# Saccharomyces cerevisiae SNU23 (23 kDa U4/U6.U5 small nuclear ribonucleoprotein component)

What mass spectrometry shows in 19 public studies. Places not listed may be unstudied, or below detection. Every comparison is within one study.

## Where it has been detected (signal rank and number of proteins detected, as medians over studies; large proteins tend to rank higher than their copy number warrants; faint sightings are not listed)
• cultured cells; #2400 of 3900 (16 studies, middle half 1800 to 2600)

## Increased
• prior heat shock vs no heat shock, 1 h glucose starvation — haploid Saccharomyces cerevisiae cells grown in SCD medium — 1.7× (n=4)

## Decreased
• tryptophan-lacking vs tryptophan-containing medium, both in hydroxyurea — ymr1∆ inp53∆ mutant Saccharomyces cerevisiae cells — 3.3× (n=3)

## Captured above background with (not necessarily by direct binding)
• Lsm7-TAP pull-down vs total extract — TAP-tag purifications from Saccharomyces cerevisiae cells vs total protein extract of Saccharomyces cerevisiae cells — quantified only in Lsm7 pull-down (n=3)